== Pgk2 (Phosphoglycerate kinase 2) in Mus musculus ==

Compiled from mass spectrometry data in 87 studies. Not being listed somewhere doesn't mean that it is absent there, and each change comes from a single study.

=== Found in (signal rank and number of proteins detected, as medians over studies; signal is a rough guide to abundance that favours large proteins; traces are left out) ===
• sperm	#5 of 4200 (3 studies, 3 to 13)
• testis	#68 of 4000 (8 studies, middle half 40 to 86)
• Th2 cells	#95 of 7100 (1 study)
• colon (Mus musculus with Citrobacter rodentium)	#260 of 4700 (1 study)
• granulosa cells	#300 of 3200 (1 study)
• tendon	#490 of 2300 (1 study)
• pelvis	#900 of 6100 (1 study)
• femur	#950 of 6200 (1 study)
• forearm bone	#1000 of 6400 (1 study)
• small cell lung cancer cells	#1000 of 5700 (1 study)
• adipose tissue	#1100 of 6500 (1 study)
• mammary tumor cells	#790 of 2700 (1 study)
• round spermatids	#1200 of 6100 (2 studies, 220 to 2300)
• cancer-associated fibroblasts	#1200 of 5500 (1 study)
• blood myeloid cells	#1500 of 6000 (1 study)
• nucleus accumbens	#780 of 1500 (1 study)
• intestine	#1800 of 8000 (1 study)
• nucleus pulposus	#1400 of 4300 (1 study)
• blastocyst	#1600 of 5200 (2 studies, 1000 to 2100)
• cortical GFP-negative cells	#1400 of 3900 (2 studies, 1300 to 1400)
• calvaria	#1500 of 4600 (1 study)
• tibialis anterior muscle	#1000 of 1900 (2 studies, 930 to 1100)
• T cells	#1600 of 4500 (2 studies, 340 to 2800)
• jejunum	#2000 of 7600 (2 studies, 1900 to 2100)
• bone marrow	#1900 of 6200 (1 study)
• cytotoxic T cells	#2100 of 6800 (2 studies, 2000 to 2100)
• large intestine	#2200 of 7300 (1 study)
• kidney	#2100 of 5900 (7 studies, 960 to 6300)
• brain	#2100 of 5900 (10 studies, middle half 1600 to 3000)
• cardiomyocytes	#1600 of 3200 (2 studies, 400 to 2800)
• pluripotent stem cells	#2500 of 7000 (1 study)
• stomach	#2600 of 7100 (1 study)
• frontal cortex	#2100 of 4200 (1 study)
• lung adenocarcinoma cells	#2500 of 5500 (1 study)
• Hepa 1-6 cells	#3000 of 7800 (1 study)
• CD4+ T cells	#3000 of 7500 (2 studies, 1200 to 4800)
• gastrocnemius muscle	#2200 of 4100 (3 studies, 1000 to 2800)
• cerebral cortex	#2500 of 5000 (2 studies, 550 to 4500)
• glomerulus	#2900 of 6300 (3 studies, 2800 to 5200)
• intestinal epithelial cells	#3200 of 7300 (1 study)
• subcutaneous adipose tissue	#3000 of 6200 (2 studies, 190 to 5800)
• embryonic fibroblasts	#3100 of 6600 (4 studies, 320 to 6300)
• gonadal adipose tissue	#3100 of 6400 (1 study)
• immortalized bone marrow-derived macrophages	#2500 of 4400 (1 study)
• lung	#3300 of 7000 (3 studies, 2700 to 4200)
• visceral adipose tissue	#3200 of 6300 (2 studies, 350 to 6100)
• bone marrow-derived macrophages	#3300 of 6200 (3 studies, 2600 to 3700)
• subcutaneous white adipose tissue	#3900 of 6100 (1 study)
• kidney glomerulus	#5100 of 8800 (1 study)
• spermatocytes	#4700 of 7000 (1 study)

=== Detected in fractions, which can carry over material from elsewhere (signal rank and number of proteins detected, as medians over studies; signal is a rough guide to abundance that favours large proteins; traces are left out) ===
• B16-F10 cells, extracellular vesicles	#85 of 1300 (1 study)
• gastrocnemius muscle, soluble fraction	#180 of 4300 (1 study)
• cultured cancer cell lines, extracellular vesicles	#120 of 1400 (1 study)
• Melan-A cells, extracellular vesicles	#100 of 830 (1 study)
• 67NR cells, extracellular vesicles	#95 of 510 (1 study)
• testis, 80S ribosomes	#160 of 1400 (1 study)
• K7M2 cells, extracellular vesicles	#190 of 700 (1 study)
• heart, decellularized extracellular matrix	#500 of 2600 (1 study)
• brown adipose tissue, mitochondria	#840 of 4300 (1 study)

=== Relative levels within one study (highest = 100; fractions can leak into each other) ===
• morula 100, 8-cell embryo 94, 4-cell embryo 90, late 2-cell embryo 85, down to blastocyst 49
• skeletal muscle 100, heart 25, brain 22, liver 16, down to gonadal adipose tissue 6

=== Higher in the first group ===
• B cells purified from lymph nodes of adult C57BL/6 mice; anti-IgM (40 h) vs naive: 2.1-fold (n=3)
• B cells purified from lymph nodes of adult C57BL/6 mice; anti-IgM + anti-CD40 (40 h) vs naive: 3.3-fold (n=3)
• B cells purified from lymph nodes of adult C57BL/6 mice; anti-IgM + anti-CD40 + IL-4 (40 h) vs naive: 2.5-fold (n=3)
• B cells purified from lymph nodes of adult C57BL/6 mice; anti-IgM + IL-4 (40 h) vs naive: 1.7-fold (n=3)
• single pre-implantation mouse embryos; FOXO inhibitor vs none, both under mTOR inhibitor for 5 days: 1.7-fold (n=4)
• primary CD4+ T cells from mice transduced with a Foxk1 vector vs primary CD4+ T cells from mice transduced with an empty vector; FOXK1 overexpression vs empty vector, non-stimulated: 1.8-fold (n=4)
• primary CD4+ T cells from mice transduced with a Foxk1 vector vs primary CD4+ T cells from mice transduced with an empty vector; FOXK1 overexpression vs empty vector, both activated with CD3/CD28 for 24 h: 1.9-fold (n=4)
• primary CD4+ T cells from mice transduced with a Foxk1 vector vs primary CD4+ T cells from mice transduced with an empty vector; FOXK1 overexpression vs empty vector, both activated with CD3/CD28 for 48 h: 1.9-fold (n=4)
• CD8+ T cells from wild-type mice; CD3/CD28 stimulation for 48 h vs not stimulated, Foxk1 knockout: 4.2-fold (n=4)
• immortalized bone-marrow-derived macrophages from mice; transfected Kdo2-lipid A (1 ng/mL, 24 h) vs untreated: 2.9-fold (n=3)
• immortalized bone-marrow-derived macrophages from mice; Pam3CSK4 priming then transfected Kdo2-lipid A vs untreated: 1.7-fold (n=3)
• immortalized bone-marrow-derived macrophages from mice; Pam3CSK4 priming then transfected lipid IVa vs untreated: 1.6-fold (n=3)
• kidney of 21-month-old male C57BL/6J mice; young plasma sEV injection vs PBS injection: 1.3-fold (n=4)
• liver of C57BL/6N-background mice; Apc/Smad4 intestinal cancer cachexia vs wild-type littermates, females: 1.6-fold (n=2)
• sorted male germ cells from mouse testis; round spermatids vs late diplotene spermatocytes: 2.8-fold (n=3)
• sorted male germ cells from mouse testis; early pachytene vs zygotene spermatocytes: 3.2-fold (n=3)

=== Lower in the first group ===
• in vitro activated cytotoxic T lymphocytes from mouse, maintained in IL-2; Usp30 knockout vs wild type, IL-2 maintained: 1.6-fold (n=4)
• mouse embryonic stem cells (E14TG2a) differentiated towards epiblast-like cells; 24 h of epiblast-like cell induction vs untreated: 1.8-fold (n=4)
• sorted male germ cells from mouse testis; zygotene vs leptotene spermatocytes: 1.6-fold (n=3)
• testis of 11-month-old male mice; human aromatase overexpression (AROM+) vs wild type: 4-fold (n=3)
• testes of adult mice; Mov10l1 conditional knockout vs littermate control: 24-fold (n=5)

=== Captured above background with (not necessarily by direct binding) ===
• streptavidin pull-downs of APEX2-biotinylated proteins from the substantia nigra pars compacta of adult mice with Anxa1-Cre-targeted dopamine neurons; Anxa1-Cre APEX2 pull-down vs Cre-negative control, Lrrk2 G2019S vehicle: quantified only in G2019S vehicle (n=3)

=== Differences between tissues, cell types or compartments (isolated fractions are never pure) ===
• Mus musculus; dorsal spinal cord vs dorsal root ganglia: quantified only in Spinal cord (n=6)
• Mus musculus; liver vs brain: 1.3-fold higher (n=2)